## Ccdc25, Coiled-coil domain-containing protein 25, Mus musculus

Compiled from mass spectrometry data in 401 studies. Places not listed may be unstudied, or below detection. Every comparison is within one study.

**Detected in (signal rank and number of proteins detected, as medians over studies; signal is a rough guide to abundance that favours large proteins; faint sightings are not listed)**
oocytes [no. 660 of 4700 (2 studies, 370 to 950)]
pancreatic cancer organoids [no. 690 of 5100 (1 study)]
pluripotent stem cells [no. 890 of 7000 (1 study)]
embryo head [no. 1000 of 7400 (1 study)]
spermatocytes [no. 1000 of 7000 (1 study)]
bone marrow inflammatory monocytes [no. 1100 of 6700 (1 study)]
lymph node T cells [no. 1200 of 7000 (1 study)]
kidney tubules [no. 1200 of 6600 (1 study)]
lens [no. 920 of 3100 (2 studies, 900 to 940)]
mast cells [no. 1400 of 6600 (1 study)]
muscle-tendon junction [no. 1100 of 3400 (1 study)]
Paneth cells (Mus musculus with Salmonella enterica) [no. 1300 of 4600 (1 study)]
Paneth cells [no. 1300 of 4600 (1 study)]
Th17 cells [no. 1500 of 6000 (1 study)]
left atrium [no. 1400 of 5500 (1 study)]
pancreas [no. 1700 of 7400 (2 studies)]
CGR8 cells [no. 1600 of 6000 (1 study)]
posterior presomitic mesoderm [no. 1700 of 7400 (1 study)]
right ventricle [no. 1500 of 5100 (1 study)]
anterior presomitic mesoderm [no. 1800 of 7500 (1 study)]
MH22a cells [no. 1700 of 6300 (1 study)]
somites [no. 1900 of 7500 (1 study)]
right atrium [no. 1600 of 5500 (1 study)]
visceral adipose tissue [no. 1800 of 6300 (2 studies, 1200 to 2400)]
lens fiber cells [no. 1100 of 2300 (1 study)]
muscle [no. 1400 of 3500 (1 study)]
γδT17 cells [no. 1800 of 6100 (1 study)]
small intestine [no. 1800 of 6000 (2 studies, 1300 to 2300)]
CD4+ T cells [no. 2000 of 7100 (7 studies, 1900 to 3200)]
B16 cells [no. 1800 of 5600 (1 study)]
small intestine epithelium [no. 1600 of 4200 (2 studies, 38 to 3100)]
retinal progenitor cells [no. 1700 of 4700 (1 study)]
testis [no. 2100 of 7200 (5 studies, 1400 to 2800)]
Ba/F3 cells [no. 1800 of 5300 (2 studies, 1600 to 2000)]
jejunum [no. 1800 of 5400 (3 studies, 53 to 2400)]
subcutaneous adipose tissue [no. 2000 of 6200 (2 studies, 1600 to 2300)]
heart left ventricle [no. 1800 of 5000 (3 studies, 370 to 2000)]
reticulocytes [no. 1300 of 2700 (1 study)]
spinal cord neural stem cells [no. 1900 of 5400 (1 study)]
head [no. 2000 of 5800 (1 study)]
small cell lung cancer cells [no. 2000 of 5700 (1 study)]
C2C12 myotubes [no. 1600 of 3600 (1 study)]
embryo [no. 2000 of 5700 (1 study)]
N9 microglia [no. 2200 of 6300 (1 study)]
embryonic stem cells [no. 2000 of 5100 (22 studies, middle half 1800 to 2300)]
CD8+ T cells [no. 2300 of 6700 (11 studies, middle half 1400 to 2300)]
sciatic nerve [no. 2200 of 6400 (5 studies, 1700 to 3400)]
cortical astrocytes [no. 2200 of 6500 (1 study)]
natural killer cells [no. 1900 of 4600 (2 studies)]
left ventricle [no. 2000 of 5100 (2 studies, 1200 to 2800)]
B16-F10 cells [no. 2400 of 7400 (1 study)]
neural stem cells [no. 2200 of 6000 (2 studies, 1700 to 2600)]
spleen [no. 2500 of 7800 (8 studies, middle half 2400 to 2800)]
spermatogonia [no. 2200 of 5900 (2 studies, 1700 to 2700)]
liver sinusoidal endothelial cells [no. 2300 of 6500 (1 study)]
ovary [no. 2400 of 6900 (2 studies, 1800 to 3100)]
spinal cord macrophages [no. 2700 of 8400 (1 study)]
tenocytes [no. 2300 of 6200 (1 study)]
reprogrammed hepatocytes [no. 1800 of 3800 (1 study)]
liver [no. 2200 of 5300 (65 studies, middle half 1800 to 2500)]
pancreatic epithelial cells [no. 2200 of 5400 (1 study)]
diaphragm [no. 2300 of 6100 (1 study)]
T cells [no. 2300 of 6100 (3 studies, 2200 to 3000)]
peritoneal macrophages [no. 2500 of 6800 (1 study)]
colon [no. 2800 of 8200 (4 studies, 520 to 3200)]
spinal cord stem cell cultures [no. 2100 of 4900 (1 study)]
adipose tissue [no. 2500 of 6500 (1 study)]
podocytes [no. 2700 of 7400 (1 study)]
activated B cells [no. 2800 of 7800 (2 studies, 2600 to 2900)]
quadriceps muscle [no. 2100 of 4700 (2 studies, 1200 to 3000)]
NSC-34 cells [no. 2500 of 6300 (1 study)]
skeletal muscle [no. 2200 of 4600 (5 studies, 980 to 2800)]
nucleus pulposus [no. 2100 of 4300 (1 study)]
RAW264.7 cells [no. 2200 of 4900 (3 studies, 1400 to 3400)]
femur [no. 2500 of 6200 (1 study)]
LLC cells [no. 2400 of 5500 (1 study)]
embryonic fibroblasts [no. 2600 of 6400 (18 studies, middle half 2300 to 3100)]
Th2 cells [no. 2800 of 7200 (2 studies, 1400 to 4100)]
lung tumor [no. 2400 of 5500 (1 study)]
forearm bone [no. 2600 of 6400 (1 study)]
cardiac outflow tract [no. 2600 of 6200 (1 study)]
AML12 cells [no. 2100 of 4100 (3 studies, 1700 to 2600)]
gastruloids [no. 2300 of 5000 (1 study)]
activated splenocytes [no. 2300 of 5000 (1 study)]
pelvis [no. 2600 of 6100 (1 study)]
lineage-negative bone marrow cells [no. 2100 of 4000 (1 study)]
IMG microglial cells [no. 2900 of 7700 (2 studies, 2800 to 3100)]
paw skin [no. 2800 of 6900 (2 studies)]
cortical cultures [no. 2200 of 4200 (1 study)]
cortical cultures (Mus musculus with Human alphaherpesvirus 1) [no. 2200 of 4100 (1 study)]
tendon [no. 2000 of 3600 (1 study)]
peripheral nerve [no. 1800 of 2900 (1 study)]
submandibular gland [no. 2100 of 3900 (1 study)]
Neuro-2a cells [no. 2900 of 7200 (2 studies, 2200 to 3600)]
thymus [no. 3100 of 7800 (3 studies, 2000 to 3300)]
gonadal white adipocytes [no. 3000 of 7600 (1 study)]
MEF cells [no. 2500 of 5100 (1 study)]
immortalized bone marrow-derived macrophages [no. 2300 of 4400 (3 studies, 2000 to 3300)]
preosteoclasts [no. 2600 of 5600 (1 study)]
pancreatic islets [no. 3000 of 7200 (4 studies, 2800 to 3200)]
intestine [no. 3100 of 7600 (3 studies, 1300 to 3200)]
neuroblastoma tumor [no. 3200 of 8200 (2 studies, 2900 to 3500)]
hepatocytes [no. 3100 of 7700 (2 studies, 1800 to 4400)]
bone marrow pro/pre-B cells [no. 2300 of 4200 (1 study)]
blood progenitor cells [no. 3200 of 8300 (1 study)]
stomach [no. 3100 of 7700 (3 studies, 2200 to 4400)]
skin fibroblasts [no. 2600 of 5400 (1 study)]
kidney [no. 2800 of 5900 (13 studies, middle half 2400 to 3500)]
cortical neurons [no. 2900 of 6200 (4 studies, 2500 to 4600)]
dorsal root ganglion [no. 3400 of 8800 (2 studies, 3100 to 3700)]
NIH-3T3 cells [no. 2600 of 5300 (6 studies, 1800 to 3300)]
brain [no. 3000 of 6700 (20 studies, middle half 2400 to 3500)]
heart [no. 2500 of 4800 (11 studies, middle half 2200 to 2800)]
glomerulus [no. 2900 of 6300 (1 study)]
pericytes [no. 2600 of 5000 (1 study)]
C2C12 cells [no. 2800 of 6100 (2 studies, 2600 to 3100)]
hippocampus [no. 2700 of 5300 (13 studies, middle half 2500 to 4000)]
intestinal organoids [no. 2700 of 5300 (2 studies, 2400 to 3000)]
primary hepatocytes [no. 2600 of 4900 (2 studies, 1800 to 3300)]
hematopoietic progenitor cells [no. 3000 of 6600 (1 study)]
lung adenocarcinoma cells [no. 2800 of 5500 (1 study)]
sublingual gland [no. 2300 of 3900 (1 study)]
bone marrow neutrophils [no. 2300 of 3800 (2 studies, 2000 to 2600)]
striatum [no. 3300 of 7800 (3 studies, 1600 to 4000)]
cytotoxic T cells [no. 3000 of 6600 (5 studies, 2800 to 3900)]
bone marrow-derived macrophages [no. 3000 of 6300 (6 studies, 1800 to 3200)]
Hepa 1-6 cells [no. 2900 of 6100 (2 studies, 2300 to 3600)]
colon (Mus musculus with Citrobacter rodentium) [no. 2600 of 4700 (1 study)]
thalamus [no. 3500 of 8800 (1 study)]
BV-2 cells [no. 3000 of 6200 (3 studies, 2700 to 3000)]
pancreatic cancer cells [no. 3200 of 7100 (1 study)]
soleus muscle [no. 2700 of 5000 (3 studies, 1600 to 2800)]
spleen B cells [no. 2900 of 5900 (2 studies, 2500 to 3400)]
embryonic cerebral cortex [no. 3000 of 6200 (2 studies, 2500 to 3500)]
cortico-hippocampal neurons [no. 2400 of 4000 (1 study)]
T-cell blasts [no. 2500 of 4100 (1 study)]
retina [no. 3000 of 6100 (5 studies, 1900 to 3600)]
morula [no. 2600 of 4300 (2 studies, 1800 to 3300)]
bEnd.3 cells [no. 2900 of 5300 (2 studies, 2700 to 3100)]
cancer-associated fibroblasts [no. 3000 of 5500 (1 study)]
epididymal white adipose tissue [no. 3000 of 5500 (4 studies, 1800 to 3300)]
marginal zone B cells [no. 2800 of 4900 (1 study)]
splenic marginal zone B cells [no. 2800 of 4900 (1 study)]
round spermatids [no. 3100 of 6100 (2 studies, 2800 to 3500)]
CLU177 cells [no. 2600 of 4100 (1 study)]
brown adipose tissue [no. 3200 of 6100 (3 studies, 2200 to 3500)]
lung [no. 3300 of 6500 (10 studies, middle half 2600 to 4000)]
forebrain excitatory neurons [no. 2800 of 4700 (1 study)]
kidney glomerulus [no. 3900 of 8800 (1 study)]
gastric epithelial cells [no. 2800 of 4400 (1 study)]
ML-1 cells [no. 3500 of 7000 (1 study)]
B cells [no. 3300 of 6000 (3 studies, 1900 to 4500)]
naive CD4+ T cells [no. 2900 of 4500 (1 study)]
calvarial osteoblasts [no. 3000 of 4800 (1 study)]
neocortex [no. 3000 of 5100 (1 study)]
AML cells [no. 3200 of 5600 (1 study)]
aorta [no. 3000 of 4800 (1 study)]
BMA3.1A7 cells [no. 3200 of 5500 (1 study)]
microglia [no. 3500 of 6700 (6 studies, 3000 to 4800)]
blood myeloid cells [no. 3300 of 6000 (1 study)]
lung neutrophils [no. 2800 of 4200 (1 study)]
corpus callosum [no. 3000 of 4500 (1 study)]
blastocyst [no. 3200 of 5100 (2 studies, 2800 to 3500)]
primary neurons [no. 4300 of 9200 (1 study)]
cultured microglia [no. 3800 of 7000 (1 study)]
cerebral cortex [no. 3700 of 6900 (6 studies, 1600 to 4800)]
prefrontal cortex [no. 3200 of 5100 (3 studies, 2400 to 3500)]
colon epithelial cells [no. 3900 of 7300 (2 studies, 3700 to 4000)]
thoracic aorta [no. 4100 of 7900 (1 study)]
forebrain [no. 4000 of 7600 (1 study)]
hippocampal neurons [no. 4200 of 8000 (1 study)]
large intestine [no. 4000 of 7300 (1 study)]
MIN6 cells [no. 3600 of 5600 (2 studies, 1800 to 5400)]
lung fibroblasts [no. 4100 of 7100 (1 study)]
astrocytes [no. 3900 of 6400 (2 studies, 3700 to 4200)]
E0771 cells [no. 3900 of 6000 (1 study)]
cerebellum [no. 4000 of 6300 (4 studies, 1700 to 4300)]
intestinal epithelial cells [no. 4300 of 7300 (1 study)]
hypothalamus [no. 4100 of 6700 (4 studies, 2400 to 4400)]
fibroblasts [no. 4500 of 7900 (1 study)]
MutuDC cells [no. 4100 of 6400 (1 study)]
gonadal adipose tissue [no. 4200 of 6400 (1 study)]
primary myoblasts [no. 4100 of 6000 (1 study)]
muscle stem cells [no. 4500 of 6900 (1 study)]
glomeruli [no. 5700 of 9700 (1 study)]

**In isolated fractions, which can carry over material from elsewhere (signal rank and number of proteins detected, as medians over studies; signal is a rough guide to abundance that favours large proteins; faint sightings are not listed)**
mesothelial cells, cytosol [no. 870 of 4200 (1 study)]
embryonic stem cells, chromatin [no. 1400 of 7900 (1 study)]
lung, extracellular vesicles [no. 930 of 3600 (1 study)]
stem cells, chromatin [no. 1100 of 4300 (1 study)]
brain microvessels, microvascular fragments [no. 1600 of 9100 (1 study)]
heart left ventricle, soluble fraction [no. 1300 of 5500 (1 study)]
liver, post-nuclear supernatant [no. 1100 of 3800 (1 study)]
MH-S cells, extracellular vesicles [no. 1300 of 4300 (1 study)]
bone marrow, cytoplasm [no. 2000 of 8000 (1 study)]

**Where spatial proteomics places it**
cytoplasm (UniProt gives cell membrane and endomembrane system) [liver]

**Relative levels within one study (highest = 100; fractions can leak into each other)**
liver 100, brain 51, kidney 45
skeletal muscle 100, muscle-tendon junction 92, tendon 35
liver 100, kidney 57, brain 55
small intestine 100, skeletal muscle 86, kidney 64, heart 61, down to lung 28
fractions of neural stem cells: cytosol 100, whole 49, nucleus 13

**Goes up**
LPS + IL-4 stimulation vs naive — primary B cells from mouse lymph nodes, activated in culture — 1.5x (n=3)
TLR9 ligand added vs none, in Rock1 knockout B cells stimulated with anti-IgM and anti-CD40 — splenic CD23+ B cells from mice, purified and stimulated in vitro — 1.4x (n=4)
anti-CD40 + IL-4 (40 h) vs naive — B cells purified from lymph nodes of adult C57BL/6 mice — 1.9x (n=3)
anti-IgM (40 h) vs naive — B cells purified from lymph nodes of adult C57BL/6 mice — 1.7x (n=3)
anti-IgM + anti-CD40 (40 h) vs naive — B cells purified from lymph nodes of adult C57BL/6 mice — 1.6x (n=3)
anti-IgM + anti-CD40 + IL-4 (40 h) vs naive — B cells purified from lymph nodes of adult C57BL/6 mice — 1.9x (n=3)
anti-IgM + IL-4 (40 h) vs naive — B cells purified from lymph nodes of adult C57BL/6 mice — 1.9x (n=3)
blastocyst vs full-grown oocyte — blastocysts from C57BL/6J female x PWK/PhJ male mice, cultured in vitro from 8-cell embryos vs full-grown oocytes of C57BL/6J female mice — quantified only in Blastocyst (n=2)
LPS (10 ng/ml, 24 h) vs untreated — bone marrow-derived macrophages differentiated in vitro with M-CSF from C57BL/6J mice — 1.6x (n=4)
hepatocyte Tsc1 knockout with RagA GTP vs wild type — livers of adult female mice after 24 h fasting — 1.4x (n=4)
Neisseria OMVs (50 µg/mL, 24 h) vs PBS — mouse macrophages in culture — 1.9x (n=3)
LPS (100 ng/ml, 24 h) vs untrained — macrophages differentiated in culture from mouse Hoxb8 progenitors with M-CSF — 1.8x (n=4)
poly(I:C) (10 µg/ml, 24 h) vs untrained — macrophages differentiated in culture from mouse Hoxb8 progenitors with M-CSF — 2x (n=4)
Mettl9 knockout vs wild type — neural stem cells differentiated in culture from mouse E14 embryonic stem cells — 1.6x (n=3)
round spermatids vs late diplotene spermatocytes — sorted male germ cells from mouse testis — 2.2x (n=3)
high-fat diet vs control diet — subcutaneous white adipose tissue of adult male C57BL/6 mice — 1.9x (n=6)
high-fat diet in low responders vs control diet — subcutaneous white adipose tissue of adult male C57BL/6 mice — 2.8x (n=5)

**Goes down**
CYLD-deficient vs wild-type, day 3 of reprogramming — mouse embryonic fibroblasts and early iPSC colonies during reprogramming with Yamanaka factors — 1.8x (n=3)
CYLD-deficient vs wild-type, day 4 of reprogramming — mouse embryonic fibroblasts and early iPSC colonies during reprogramming with Yamanaka factors — 2x (n=3)
day 4 neutrophils vs day 0 progenitors, control cells — neutrophils differentiated from mouse Hoxb8 cells for 4 days vs mouse Hoxb8 cell-derived progenitors, before differentiation — 1.8x (n=3)
LPS (6 h) vs untreated, in MARCKS knockout cells — immortalized mouse macrophages with CRISPR MARCKS knockout — 2.1x (n=3)
LPS (24 h) vs untreated, in MARCKS knockout cells — immortalized mouse macrophages with CRISPR MARCKS knockout — 1.6x (n=3)
liver-specific Lonp1 knockout vs wild type — liver of mice — 1.8x (n=3)
E15.5 vs E14 — neocortex lysate of CD-1 mice — 1.6x (n=3)
valinomycin vs vehicle — mouse NIH-3T3 fibroblasts — quantified only in DMSO control (n=3)
Padi6 homozygous knockout vs Padi6 heterozygous — germinal vesicle oocytes of Padi6 mutant mice — 4.5x (n=3)
LPS vs untreated, in ROSA control knockout cells — RAW264.7-Dox-Cas9 mouse macrophage cells with Cas9 induced by doxycycline — 1.7x (n=3)
zygotene vs leptotene spermatocytes — sorted male germ cells from mouse testis — 1.7x (n=3)
early diplotene vs late pachytene spermatocytes — sorted male germ cells from mouse testis — 1.7x (n=3)

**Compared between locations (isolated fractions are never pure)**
kidney vs liver, ZT10 — Mus musculus nuclear extract — 2.5x lower (n=3)
liver vs brain — Mus musculus — 2x higher (n=2)
liver vs brain — Mus musculus — 1.8x higher (n=2)
lung vs liver, ZT10 — Mus musculus nuclear extract — 1.8x lower (n=3)
nucleus vs whole cell input — mouse neural stem cells — 3.7x lower (n=4)
nucleus vs cytosol — mouse neural stem cells — 7.7x lower (n=4)
tendon vs central muscle — soleus muscle of mice, dissected into parts — 2.9x lower (n=4)
tendon vs muscle-tendon junction — soleus muscle of mice, dissected into parts — 2.7x lower (n=4)
thymus vs spleen — Mus musculus — 2x higher (n=3)